## acbd5a (Acyl-CoA-binding domain-containing protein 5A) in Danio rerio

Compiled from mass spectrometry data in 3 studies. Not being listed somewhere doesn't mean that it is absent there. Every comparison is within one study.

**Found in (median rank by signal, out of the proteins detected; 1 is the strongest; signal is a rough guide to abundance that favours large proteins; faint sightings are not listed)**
- brain: rank 300 of 800 (1 study)
- liver: rank 770 of 5200 (1 study)
- retina: rank 670 of 1300 (1 study)